## Akkermansia muciniphila NADH-quinone oxidoreductase subunit D (nuoD)

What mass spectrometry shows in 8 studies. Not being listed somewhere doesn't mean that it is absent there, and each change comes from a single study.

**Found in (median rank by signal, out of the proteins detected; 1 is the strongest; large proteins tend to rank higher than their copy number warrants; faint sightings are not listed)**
* cultured cells [no. 310 of 1400 (6 studies, 190 to 880)]
* feces (Mus musculus with Bacteroides caecimuris with Akkermansia muciniphila) [no. 1900 of 3900 (1 study)]

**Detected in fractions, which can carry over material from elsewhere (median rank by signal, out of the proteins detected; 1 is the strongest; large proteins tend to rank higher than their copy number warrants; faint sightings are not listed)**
* cultured cells, extracellular vesicles [no. 370 of 1500 (1 study)]

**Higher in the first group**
* feces of gnotobiotic mice colonized with Bacteroides caecimuris; added Akkermansia muciniphila vs Bacteroides caecimuris alone, in control mice: quantified only in wild type, +Akkermansia (n=6)
* feces of gnotobiotic mice colonized with Bacteroides caecimuris; added Akkermansia muciniphila vs Bacteroides caecimuris alone, in Hsp60-deleted mice: quantified only in Hsp60 deletion, +Akkermansia (n=6)

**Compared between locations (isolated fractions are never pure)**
* secreted fractions of Akkermansia muciniphila culture medium; extracellular vesicles vs EV-free supernatant: 5.7× higher (n=3)